**Danio rerio si:ch211-74m13.1 – Intercellular adhesion molecule 1 isoform X2 [F6PEJ8]**

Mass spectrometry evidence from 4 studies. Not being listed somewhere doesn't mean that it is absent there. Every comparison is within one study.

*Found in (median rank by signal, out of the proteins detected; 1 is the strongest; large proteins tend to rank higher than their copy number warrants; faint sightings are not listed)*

  larval trunk — no. 1800 of 5700 (1 study)
  liver — no. 3000 of 5200 (1 study)
  PAC2 cells — no. 3600 of 6400 (1 study)
  larva — no. 3900 of 6000 (1 study)

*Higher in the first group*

  zebrafish PAC2 embryonic cell line cultured cells | day 14 (stationary phase) vs day 8 (exponential phase) | 1.6-fold (n=4)
  zebrafish PAC2 embryonic cell line cultured cells | day 28 (late stationary phase) vs day 4 (early exponential phase) | 3.6-fold (n=3)
  zebrafish PAC2 embryonic cell line cultured cells | day 18 (early stationary phase) vs day 7 (mid-exponential phase) | 1.7-fold (n=3)